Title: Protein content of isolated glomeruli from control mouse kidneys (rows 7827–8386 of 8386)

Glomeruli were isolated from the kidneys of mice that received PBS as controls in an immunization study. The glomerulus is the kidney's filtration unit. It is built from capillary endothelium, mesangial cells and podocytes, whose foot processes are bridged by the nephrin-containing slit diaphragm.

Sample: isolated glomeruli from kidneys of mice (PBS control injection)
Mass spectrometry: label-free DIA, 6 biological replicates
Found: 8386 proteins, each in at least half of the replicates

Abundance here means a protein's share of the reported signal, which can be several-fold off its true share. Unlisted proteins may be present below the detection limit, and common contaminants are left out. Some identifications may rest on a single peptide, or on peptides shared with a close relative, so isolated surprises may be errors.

symbol	abundance (ppm)
Kdm2b	1.4
Zfp871	1.4
Shd	1.4
Fam193b	1.4
Traf3	1.4
Eaf1	1.4
Ssh2	1.4
Col28a1	1.4
Slc6a2	1.4
Nepro	1.4
Znf608	1.4
Irs2	1.4
Fbxo21	1.4
Polg2	1.4
Tada2b	1.4
Nthl1	1.4
Znf511	1.4
Nfyb	1.4
Arhgap42	1.4
Prpf40b	1.4
2410002F23Rik	1.4
Camkmt	1.4
Cyb5r4	1.4
Slx1b	1.4
Slc26a11	1.4
Dusp16	1.4
Map3k7	1.4
Mtnap1	1.4
Rilpl2	1.4
Rin1	1.4
Prdm15	1.4
Filip1	1.4
Ppp1r3f	1.3
Cnst	1.3
St8sia6	1.3
Syt1	1.3
Fv1	1.3
Polk	1.3
Tcaf1	1.3
Polr3c	1.3
Pdss1	1.3
Tada2a	1.3
Adgra3	1.3
Ube3c	1.3
Anks6	1.3
Gse1	1.3
Gpihbp1	1.3
R3hdm2	1.3
Entr1	1.3
Parp14	1.3
Ssh1	1.3
Skor1	1.3
Ing2	1.3
Rgs6	1.3
Gemin6	1.3
Ctnnbip1	1.3
St3gal3	1.3
Lrrc32	1.3
Ophn1	1.3
Rnf11	1.3
Sh3bp5l	1.3
Igkv1-88	1.3
Rab25	1.3
Zbed3	1.3
Zfand5	1.3
Adamts15	1.3
Skap2	1.3
Ccdc69	1.3
Dph6	1.3
Znf263	1.3
Yipf5	1.3
Mgat3	1.3
Vangl2	1.3
Arfgef3	1.3
Alms1	1.2
Smim11	1.2
Snapc1	1.2
Tmem87a	1.2
Megf9	1.2
Ferry3	1.2
Esf1	1.2
Slc4a9	1.2
Wfdc2	1.2
Nav2	1.2
Ofd1	1.2
Mt1	1.2
Med7	1.2
Trnau1ap	1.2
Rnf34	1.2
Cep350	1.2
Fam13b	1.2
Gtdc1	1.2
Mfsd1	1.2
Slx4	1.2
Stard3	1.2
Crybg1	1.2
Arf2	1.2
Maged1	1.2
Rpp38	1.2
Zfp36l2	1.2
Myo16	1.2
Kdm5b	1.2
Tcim	1.2
Pik3cb	1.2
Mex3d	1.2
Scn7a	1.2
Hmcn2	1.2
Ccdc28b	1.2
Kat2b	1.2
Srf	1.2
Olfml3	1.2
Irgm2	1.2
Sowahc	1.2
Alg1	1.2
Gbp5	1.2
Pomt2	1.2
Nudt6	1.2
Fam20c	1.2
Ezh2	1.1
Acaca	1.1
Cbfb	1.1
Anxa9	1.1
Sncaip	1.1
Dnah14	1.1
Ptpn3	1.1
Znf106	1.1
Zng1	1.1
Hoxa5/Hoxb5	1.1
Ctif	1.1
Zfp292	1.1
Gm6619	1.1
Zfhx3	1.1
Rwdd2b	1.1
Slc1a1	1.1
Zfp729b	1.1
Prss8	1.1
Esco1	1.1
Stk38l	1.1
Znhit6	1.1
Ybx2	1.1
Slc16a7	1.1
Tshz2	1.1
Med6	1.1
Trak1	1.1
Esco2	1.1
Znf672	1.1
Chgb	1.1
Ppp1r14a	1.1
Lrp4	1.1
Gba2	1.1
Sting1	1.1
Cep128	1.1
MGI:1914859	1.1
Mki67	1.1
Dnajc16	1.1
Arrb2	1.1
Ccdc9b	1.1
Dop1a	1.1
Anks3	1.1
E2f5	1.1
P3h3	1.1
Pias2	1.1
Hsf1	1.1
Tmem222	1.1
Pde3b	1.1
Arr3	1.1
Bbs7	1.1
Rnf168	1.1
Plin2	1.1
Unkl	1.1
Caskin1	1.1
Rasa1	1.1
Tmem120b	1.1
Pgap6	1.1
Arhgef37	1
Paxip1	1
Msi1	1
Dtx3	1
Ssh3	1
Swi5	1
Gja1	1
Otop2	1
Sugp2	1
Fcn1	1
Rtl8c	1
Slc35d1	1
Chst7	1
Scai	1
Smc2	1
Katnip	1
Mansc1	1
Cbfa2t3	1
Nuak1	1
Kctd15	1
Rdh12	1
Rint1	0.99
Acvr2a	0.99
Ccdc65	0.99
Plin1	0.99
Mtrfr	0.98
Ankrd52	0.98
Cyp4f13	0.98
Dipk2a	0.97
Xpo4	0.97
Nsmce4a	0.97
Cbx6	0.97
Ntmt1	0.97
Trdmt1	0.97
Slco1b2	0.97
Ormdl3	0.97
Sh3gl2	0.97
Qpctl	0.97
Slc25a32	0.97
Hapln3	0.97
Ifnar2	0.96
Tctn1	0.96
Chl1	0.96
Slc16a14	0.96
Spred1	0.96
Ccnh	0.96
Wdr6	0.96
Nsmce3	0.95
Hdac10	0.95
Ube2j1	0.95
Sytl2	0.95
Gpsm1	0.94
Rtf2	0.94
Elovl5	0.94
Limk1	0.94
Igkv10-94	0.93
Ccnl1	0.93
Ppp6r2	0.93
Cdk2	0.93
Utp25	0.93
Mdk	0.93
Asah2	0.92
Tepsin	0.92
Zwint	0.92
Galnt7	0.92
Nmd3	0.92
Gata2	0.92
Ccdc160	0.92
Pknox1	0.92
Znf366	0.92
Mpped2	0.91
MGI:1914202	0.91
Ccdc120	0.91
Pcsk5	0.91
Zbtb2	0.91
Prss42	0.9
Ncf2	0.9
Gramd1a	0.89
Vav2	0.89
Mfap4	0.89
F11	0.88
Ash1l	0.88
Mettl8	0.88
Tnfrsf1a	0.87
Ank1	0.87
Cep97	0.87
Leng1	0.87
Brat1	0.86
Cks2	0.86
MGI:2686370	0.86
Hira	0.86
Golt1b	0.86
Nsun6	0.86
H2bc3	0.85
Sdc1	0.85
Tlr7	0.84
Nudt17	0.84
Slc25a34	0.84
Wnk2	0.84
Hus1	0.84
Arhgap25	0.84
Ppp1r13l	0.83
Cyp2d12	0.83
Bcl6	0.83
Mocos	0.83
Adnp2	0.83
Rtkn	0.83
Dnase1l1	0.83
Tnfsf12	0.83
Tgm4	0.83
Braf	0.82
Zfand6	0.82
Adamtsl4	0.82
Rnf19a	0.82
Znf740	0.81
Pdgfc	0.81
Ireb2	0.81
Dusp12	0.81
Rad17	0.81
Mynn	0.8
Igkv4-68	0.8
Rnf220	0.8
Sos2	0.79
Abhd4	0.79
Egfl6	0.79
Atm	0.79
Rhobtb3	0.78
Rcor2	0.78
Limd2	0.78
Lcp2	0.77
Ambra1	0.77
Cd302	0.76
Ppdpf	0.76
Chd1l	0.76
Jade1	0.76
Tpst2	0.76
Mfsd6	0.76
Mfsd10	0.76
Pianp	0.76
Ap4s1	0.75
Irak4	0.75
Gm14744	0.75
Gale	0.75
Arsg	0.75
Tnrc6a	0.74
Brms1	0.74
Tars3	0.73
Paat	0.73
Sdsl	0.72
Sh3d21	0.72
Ctsg	0.71
Ahi1	0.71
Lrif1	0.71
Gpn3	0.71
Dohh	0.71
Dusp7	0.7
Fchsd1	0.7
Dync2i1	0.7
Ulk1	0.7
Col5a1	0.7
Antxr1	0.69
Prkn	0.69
Cpne4	0.69
Fam241a	0.69
Hbp1	0.69
Myoz1	0.69
C1s2	0.69
C1galt1	0.69
Gp9	0.68
Tmem126b	0.68
Svs2	0.68
Gramd2b	0.68
Treml1	0.67
Fbxl4	0.67
Adamts7	0.67
Pigu	0.67
Slc8a2	0.66
Usp38	0.66
Zscan25	0.66
Rpusd2	0.66
Lhfpl2	0.66
Kctd9	0.66
Ttc8	0.66
Dll4	0.66
Kcp	0.66
2200002D01Rik	0.66
Bnc2	0.65
Trim13	0.65
Proser1	0.64
Gzf1	0.64
Ppp1r16a	0.64
Hrc	0.63
Ptprc	0.63
MGI:2152337	0.62
Slc25a18	0.62
Uhrf1	0.62
Lrrc8b	0.62
Smim14	0.62
Sfmbt1	0.61
Traf3ip1	0.61
Fzd8	0.61
Crcp	0.61
Fam118a	0.6
Saal1	0.6
Ppp1r1b	0.6
Zbtb14	0.59
Mageh1	0.59
Kcnb1	0.59
Myd88	0.59
Fer	0.59
Notch4	0.58
Arl13b	0.58
Glmn	0.58
Rasgrp3	0.57
Zfp715	0.57
Cfhr1	0.56
Meis1	0.56
Hsd3b7	0.56
Recql	0.56
Rapgef1	0.55
Astn1	0.55
Nmt2	0.55
Cldn16	0.55
Slc4a8	0.55
Prg4	0.55
Hipk1	0.54
Apol9a	0.53
Kcnv2	0.53
Clk1	0.53
Dse	0.53
Smyd3	0.52
Tnfrsf26	0.52
Spata2	0.51
Tmem176a	0.51
Rdh19	0.51
Il1rn	0.51
Id1	0.51
Pld2	0.51
H2-Aa	0.51
Togaram1	0.5
Hmgn3	0.5
Pwwp2a	0.5
Rb1cc1	0.5
Rnase1	0.5
Tinf2	0.5
Pknox2	0.5
Igkv4-74	0.49
Fcf1	0.48
Slc25a17	0.48
Cfd	0.48
Prdm10	0.48
Prickle3	0.48
Irak1	0.48
Srd5a2	0.47
4930523C07Rik	0.47
Ctf1	0.47
Tmco5a	0.46
Cyp24a1	0.46
Nr1h2	0.45
Foxo3	0.45
Nhej1	0.44
Fbxo40	0.43
Tusc3	0.42
Gpatch3	0.42
Ggt7	0.42
Mgat4b	0.42
Ntn3	0.42
Crispld2	0.42
Foxp4	0.42
Serpind1	0.42
Pik3ca	0.41
Mmp9	0.41
Gmip	0.4
Med24	0.4
R3hcc1	0.39
Srgap3	0.39
Cep83	0.39
Lig1	0.39
Zbtb38	0.38
Wdr41	0.38
Pabir1	0.37
Man1b1	0.37
Bdp1	0.37
Yae1d1	0.37
Rnf166	0.37
Slc38a2	0.37
Slc35b3	0.37
Pign	0.36
Tspan31	0.35
Hsd17b2	0.35
Pomp	0.35
Cep85l	0.34
Ankdd1b	0.34
Hps1	0.34
Klf4	0.33
Dyrk2	0.33
Rtl8b	0.33
Nrip1	0.32
Erf	0.32
Retreg1	0.32
Sult1a1	0.32
Tcf3	0.31
Ranbp6	0.31
Hpf1	0.31
Zfp595	0.31
Mtnd4	0.31
Obsl1	0.31
Syt17	0.31
Slc50a1	0.31
Rpl37	0.3
Cyp2u1	0.3
Fam110d	0.3
Rbis	0.3
St7l/St7	0.3
Zfp397	0.28
Sgk3	0.28
Tfap4	0.28
Ankrd29	0.28
Cyp4f17	0.27
Ankrd11	0.27
Tgfa	0.27
F12	0.27
Mt2	0.26
Sema4a	0.26
Adamts8	0.25
Heatr5a	0.25
Stoml1	0.25
Lrsam1	0.25
Emcn	0.24
Mthfr	0.24
Ttpa	0.24
Senp8	0.24
Foxn3	0.23
Cntn1	0.23
Slco1a6	0.22
Acacb	0.22
Galnt18	0.22
Adat1	0.21
Zyg11b	0.21
Znf335	0.21
Rasgrf2	0.21
Zdhhc7	0.2
Zfp36l1	0.19
Polr3h	0.19
Rnasel	0.19
Pgm2l1	0.19
Mapk11	0.18
Atg101	0.18
Rrm1	0.18
Miga1	0.18
Zswim9	0.17
Ncs1	0.16
Rnase2a	0.16
Tmco3	0.15
Cyp4a14	0.15
Klhl20	0.15
Pbk	0.15
Resf1	0.14
Nt5c3b	0.13
Prkcb	0.11
Fbxo3	0.11
Pid1	0.11
Fam234b	0.11
Elovl1	0.11
Zfp84	0.11
Abcc3	0.093
Cst5	0.084
Fgf21	0.081
Lamc2	0.081
Pak6	0.08
Il34	0.08
Trit1	0.074
Dph5	0.069
Xiap	0.069
Cenpt	0.069
N4bp2	0.066
Gp5	0.056
Ncaph	0.045
Fuca1	0.039
Pick1	0.038
Rubcn	0.036
Oasl1	0.03
Zfp950	0.03
Slc18a2	0.025
Kctd3	0.0021
Gcgr	0.00019